# RAB1A (Ras-related protein Rab-1A), Sus scrofa [Q52NJ2]

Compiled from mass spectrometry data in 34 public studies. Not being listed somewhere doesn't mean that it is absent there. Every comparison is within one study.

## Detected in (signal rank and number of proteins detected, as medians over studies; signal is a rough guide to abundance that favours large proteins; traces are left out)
stomach fundus: no. 91 of 2400 (1 study)
duodenum: no. 110 of 3500 (1 study)
distal colon: no. 110 of 3200 (1 study)
ileum: no. 130 of 3300 (1 study)
jejunum: no. 140 of 3500 (1 study)
stomach pylorus: no. 150 of 3000 (1 study)
cerebral cortex: no. 190 of 4600 (1 study)
cecum: no. 180 of 3500 (1 study)
caudate nucleus: no. 220 of 5100 (1 study)
jejunum: no. 120 of 1300 (1 study)
glomerulus: no. 130 of 1400 (1 study)
granulosa cells: no. 230 of 3700 (2 studies, 160 to 290)
pancreas: no. 320 of 6500 (2 studies, 300 to 330)
jejunum (Sus scrofa domesticus with Porcine epidemic diarrhea virus): no. 150 of 1300 (1 study)
kidney: no. 250 of 3300 (1 study)
breast: no. 220 of 2200 (1 study)
proximal colon: no. 380 of 3500 (1 study)
pancreatic ductal organoids: no. 660 of 8300 (1 study)
blood plasma: no. 250 of 1000 (1 study)
left atrium: no. 570 of 5200 (1 study)
right atrium: no. 570 of 5200 (1 study)
right ventricle: no. 630 of 5000 (1 study)
left ventricle: no. 690 of 5000 (1 study)
IPEC-J2 cells: no. 440 of 2000 (1 study)
IPEC-J2 cells (Sus scrofa with Salmonella enterica): no. 460 of 2100 (1 study)
heart: no. 380 of 1400 (1 study)
anterior pituitary cells: no. 860 of 6400 (1 study)
peripheral blood mononuclear cells: no. 590 of 2800 (1 study)
lung: no. 900 of 6100 (1 study)
retina: no. 390 of 610 (1 study)
endometrium: no. 1100 of 5100 (1 study)
liver: no. 1100 of 3700 (2 studies, 660 to 1600)
skeletal muscle: no. 1100 of 3000 (1 study)
lung: no. 1400 of 4600 (1 study)
adenohypophysis: no. 1100 of 2600 (1 study)
artery: no. 960 of 2100 (1 study)
airway leukocytes: no. 1300 of 2400 (1 study)
lung upper lobe: no. 1500 of 2900 (1 study)
lung lower lobe: no. 1700 of 3200 (1 study)

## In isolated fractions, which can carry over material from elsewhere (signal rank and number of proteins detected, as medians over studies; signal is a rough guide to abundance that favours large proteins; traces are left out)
gastric parietal cells, tubulovesicles: no. 130 of 2400 (1 study)
milk, extracellular vesicles: no. 50 of 280 (1 study)
gastric parietal cells, stimulation-associated vesicles: no. 160 of 2400 (1 study)
breast, decellularized extracellular matrix: no. 170 of 1300 (1 study)
seminal plasma, extracellular vesicles: no. 270 of 1500 (2 studies, 220 to 330)
liver, microsomes: no. 320 of 1600 (1 study)

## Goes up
liver microsomes of Göttingen minipigs; postnatal day 3 vs adult: 2-fold (n=4)

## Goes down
longissimus dorsi muscle of small-body Lijiang pigs; 6 months vs 0 months old, small-body Lijiang pigs: 1.5-fold (n=3)